## Anaerobic ribonucleoside-triphosphate reductase, putative (SAOUHSC_02942) in Staphylococcus aureus

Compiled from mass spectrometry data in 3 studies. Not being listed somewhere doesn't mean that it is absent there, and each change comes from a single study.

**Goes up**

- ciprofloxacin-resistant Staphylococcus aureus (strain NCTC 8325 background); A549 cell infection environment vs TSB medium: 2x (n=3)
- ciprofloxacin-sensitive Staphylococcus aureus (strain NCTC 8325 background); A549 cell infection environment vs TSB medium: 4.7x (n=3)

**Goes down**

- Staphylococcus aureus cultures exposed to acidic DMEM; stp deletion vs wild type: 2.8x (n=4)
- Staphylococcus aureus cultures exposed to acidic DMEM; pknB deletion vs wild type: 1.7x (n=4)
- Staphylococcus aureus NCTC 8325 cultures in stationary growth phase; 3.13 µM I16 vs DMSO, stationary phase: 2.6x (n=3)

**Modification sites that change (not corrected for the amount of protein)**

- S42 phosphorylation (Q2FV02): Staphylococcus aureus NCTC 8325 cells; acidic pH 5.5 vs pH 7.4, wild type: 43x higher (n=4)